# Triobp, TRIO and F-actin binding protein, Rattus norvegicus

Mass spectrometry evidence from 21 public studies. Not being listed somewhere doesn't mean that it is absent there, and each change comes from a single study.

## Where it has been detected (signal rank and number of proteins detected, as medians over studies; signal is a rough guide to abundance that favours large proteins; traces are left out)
  lung — #1600 of 7600 (2 studies, 1100 to 2000)
  Sertoli cells — #1700 of 4400 (1 study)
  primitive heart tube — #2400 of 7100 (1 study)
  left atrium — #2200 of 5600 (1 study)
  right atrium — #2300 of 5700 (1 study)
  left ventricle — #2500 of 5400 (1 study)
  kidney — #3000 of 7300 (3 studies, 1500 to 3400)
  cardiomyocytes — #2600 of 5500 (1 study)
  right ventricle — #2600 of 5300 (1 study)
  spermatids — #2300 of 4200 (1 study)
  glomerulus — #2900 of 6200 (1 study)
  heart — #2800 of 5500 (4 studies, 2000 to 2900)
  heart primordium — #3200 of 7200 (1 study)
  neurointermediate lobe of pituitary — #3400 of 7800 (1 study)
  atrial cardiomyocytes — #2600 of 4400 (1 study)
  bone marrow mesenchymal stromal cells — #3300 of 7300 (1 study)
  liver — #2800 of 4600 (3 studies, 2500 to 4500)
  NR8383 cells — #3300 of 6000 (1 study)
  kidney tubules — #3800 of 5900 (1 study)
  testis — #3700 of 5600 (1 study)
  INS-1E cells — #6700 of 10000 (1 study)

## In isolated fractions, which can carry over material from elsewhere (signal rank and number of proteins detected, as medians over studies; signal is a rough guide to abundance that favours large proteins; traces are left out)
  kidney, mitochondria — #220 of 810 (1 study)

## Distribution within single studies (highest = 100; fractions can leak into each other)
  lung 100, kidney 45, testis 40
  tumor cell spheroids 100, angiotumoroids 59, microvascular fragment spheroids 29

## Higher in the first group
  angiotumoroid (tumor cells plus microvascular fragments) vs microvascular fragment spheroid [angiotumoroids of primary rat breast tumor cells co-cultured with adipose-derived microvascular fragments in low-attachment culture vs spheroids of rat adipose-derived microvascular fragments grown in low-attachment culture]: 2× (n=4)

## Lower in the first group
  iE-DAP with CDX vs iE-DAP alone [rat alveolar macrophage NR8383 cells]: 1.8× (n=4)

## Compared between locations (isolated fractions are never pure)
  tubules vs glomeruli, after ex vivo perifusion [Rattus norvegicus]: 2.5× lower (n=3)
  lung vs kidney [Rattus norvegicus]: 2.1× higher (n=4)